== Dpm3 (Dolichol-phosphate mannosyltransferase subunit 3) in Rattus norvegicus ==

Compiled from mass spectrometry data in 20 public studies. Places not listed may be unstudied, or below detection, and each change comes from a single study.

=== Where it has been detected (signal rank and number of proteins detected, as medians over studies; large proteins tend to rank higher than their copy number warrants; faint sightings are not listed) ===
glomerulus: #1400 of 6200 (1 study)
kidney tubules: #1400 of 5900 (1 study)
skeletal muscle: #1300 of 3400 (1 study)
liver: #1800 of 5600 (2 studies, 1200 to 2400)
spinal cord: #2300 of 6700 (2 studies, 770 to 3900)
kidney: #2500 of 7300 (3 studies, 2400 to 4000)
cardiomyocytes: #1900 of 4000 (1 study)
medial prefrontal cortex: #2100 of 4500 (1 study)
atrial cardiomyocytes: #2100 of 4400 (1 study)
testis: #2700 of 5600 (1 study)
cortical neurons: #2600 of 4700 (1 study)
hippocampus: #3200 of 5600 (3 studies, 2300 to 3600)
trigeminal ganglion: #2900 of 4800 (1 study)
INS-1E cells: #4400 of 10000 (1 study)
bone marrow mesenchymal stromal cells: #3900 of 7300 (1 study)
frontal cortex: #3300 of 4800 (1 study)

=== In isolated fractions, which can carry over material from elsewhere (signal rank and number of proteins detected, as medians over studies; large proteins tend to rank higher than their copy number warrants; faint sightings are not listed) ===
INS-1E cells, membranes: #2400 of 9300 (1 study)

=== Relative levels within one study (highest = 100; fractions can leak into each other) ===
skeletal muscle 100, kidney 48, testis 41
fractions of INS-1E cells: membranes 100, whole 41, nucleus 13

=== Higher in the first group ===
angiotumoroid (tumor cells plus microvascular fragments) vs microvascular fragment spheroid — angiotumoroids of primary rat breast tumor cells co-cultured with adipose-derived microvascular fragments in low-attachment culture vs spheroids of rat adipose-derived microvascular fragments grown in low-attachment culture — 1.9x (n=4)

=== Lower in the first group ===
7-day myotubes vs undifferentiated myoblasts — membrane-enriched fraction of rat L6 myoblast cell line differentiated into myotubes — 1.7x (n=3)

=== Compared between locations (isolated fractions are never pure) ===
membrane fraction vs total lysate — Rattus norvegicus INS-1E cells — 2x higher (n=3)
nucleus vs total lysate — Rattus norvegicus INS-1E cells — 3.3x lower (n=3)
lung vs kidney — Rattus norvegicus — quantified only in kidney (n=4)
leg muscle vs kidney — Rattus norvegicus — 2.3x higher (n=4)